Title: Ubiquitin-conjugating enzyme E2 36 (UBC36), Arabidopsis thaliana [Q9FZ48]

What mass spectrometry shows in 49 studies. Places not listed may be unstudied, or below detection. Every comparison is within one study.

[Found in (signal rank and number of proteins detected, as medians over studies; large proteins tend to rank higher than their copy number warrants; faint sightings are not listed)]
- leaf epidermis	rank 800 of 3700 (1 study)
- cultured cells	rank 1000 of 5100 (2 studies, 770 to 1300)
- leaf epidermis (Arabidopsis thaliana with Fusarium graminearum)	rank 930 of 3600 (1 study)
- seedling	rank 1100 of 4000 (15 studies, middle half 790 to 1500)
- leaf	rank 1000 of 2800 (9 studies, middle half 880 to 1400)
- root	rank 1400 of 4800 (7 studies, 520 to 2000)
- mature pollen	rank 1200 of 3700 (1 study)
- seed	rank 1800 of 7800 (1 study)
- dry seed	rank 1300 of 2800 (1 study)
- whole plant	rank 1600 of 4600 (5 studies, 890 to 2400)
- rosette	rank 1500 of 3800 (3 studies, 620 to 1900)
- shoot	rank 1600 of 4400 (5 studies, 1400 to 3500)
- cell suspension culture	rank 1900 of 4800 (1 study)
- seedling (Arabidopsis thaliana with Actinacidiphila bryophytorum)	rank 1400 of 2400 (1 study)
- seedling (Arabidopsis thaliana with Actinacidiphila cocklensis)	rank 1600 of 2400 (1 study)

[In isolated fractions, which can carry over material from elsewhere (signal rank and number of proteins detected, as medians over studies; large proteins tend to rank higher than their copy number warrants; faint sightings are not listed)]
- cell suspension culture, soluble fraction	rank 570 of 6000 (1 study)
- root, plasma membrane	rank 1400 of 4800 (1 study)

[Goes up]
- 72 h vs 48 h after imbibition — seeds of Arabidopsis thaliana Col-0 — 2.5× (n=3)
- 150 mM NaCl for 2 days vs untreated, in Col-0 — seedlings of Arabidopsis thaliana Col-0 — 1.6× (n=3)